Arabidopsis thaliana AILP1 (Aluminum induced protein with YGL and LRDR motifs)

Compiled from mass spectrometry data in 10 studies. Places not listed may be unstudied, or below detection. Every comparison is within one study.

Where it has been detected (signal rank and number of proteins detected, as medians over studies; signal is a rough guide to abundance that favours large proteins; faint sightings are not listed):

* leaf [no. 650 of 1700 (5 studies, 610 to 940)]
* seed [no. 1100 of 4600 (2 studies, 700 to 1600)]
* whole plant [no. 2900 of 10000 (1 study)]

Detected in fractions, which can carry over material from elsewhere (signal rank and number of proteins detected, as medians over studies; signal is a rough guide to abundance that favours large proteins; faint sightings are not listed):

* seed, monosomes [no. 850 of 6300 (1 study)]
* cell suspension culture, soluble fraction [no. 1000 of 6000 (1 study)]
* seed, polysomes [no. 1200 of 5300 (1 study)]

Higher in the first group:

* iron deficiency vs control — rosette leaves of hydroponically grown Arabidopsis thaliana Col-0 plants — 1.6-fold (n=4)
* simultaneous copper and iron deficiency vs control — rosette leaves of hydroponically grown Arabidopsis thaliana Col-0 plants — 1.7-fold (n=4)
* 72 h vs 48 h after imbibition — seeds of Arabidopsis thaliana Col-0 — 1.9-fold (n=3)

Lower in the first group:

* imbibed (48 h) vs freshly harvested seeds, polysomal fraction — seeds of Arabidopsis thaliana accession Col-0 — 3.8-fold (n=3)